CELE_F57C2.5 (Strictosidine synthase conserved region domain-containing protein) in Caenorhabditis elegans [O62265]

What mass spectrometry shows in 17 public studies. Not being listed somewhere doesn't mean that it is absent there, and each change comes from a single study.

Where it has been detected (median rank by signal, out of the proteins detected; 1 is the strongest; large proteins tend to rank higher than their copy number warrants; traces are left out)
intestine [rank 940 of 2100 (1 study)]
young adult [rank 1500 of 5200 (2 studies, 1200 to 1800)]
whole body [rank 1600 of 5100 (4 studies, 900 to 2800)]
whole animal [rank 1800 of 5500 (2 studies, 1700 to 2000)]
adult worm [rank 1400 of 2100 (1 study)]
whole organism [rank 2000 of 4500 (5 studies, 950 to 3100)]
gonad [rank 1800 of 2500 (1 study)]

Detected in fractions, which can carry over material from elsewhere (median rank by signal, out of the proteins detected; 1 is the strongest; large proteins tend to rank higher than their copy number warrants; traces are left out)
whole animal, insoluble fraction [rank 1000 of 3900 (1 study)]

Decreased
whole L1 larvae of Caenorhabditis elegans (wild type N2) | UV-B (60 mJ/cm2, 6 h) vs mock treatment | 1.9× (n=5)
whole L1 larvae of Caenorhabditis elegans lin-52(n771) mutants | UV-B (60 mJ/cm2, 6 h) vs mock treatment | 1.9× (n=5)
insoluble protein aggregates from Caenorhabditis elegans | day 6 vs day 0, wild type | 1.6× (n=3)
whole adult C. elegans worms | day 5 vs day 1 of adulthood, wild type | 1.8× (n=4)
whole adult C. elegans worms | day 15 vs day 1 of adulthood, wild type | 2.2× (n=4)
whole adult Caenorhabditis elegans worms fed E. coli HT115 | tif-1A RNAi vs control RNAi at adult day 12 | 1.7× (n=5)

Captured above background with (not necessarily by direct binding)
GFP-Trap pull-downs from Caenorhabditis elegans | GCN-1 pull-down vs N2 control | quantified only in GCN-1 IP (n=3)

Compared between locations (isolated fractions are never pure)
Caenorhabditis elegans | gonad vs intestine, single-worm tissue | 6.3× lower (n=6)
Caenorhabditis elegans | gonad vs intestine, tissue pooled from five worms | 5× lower (n=4)
Caenorhabditis elegans | gonad vs intestine | 17× lower (n=3)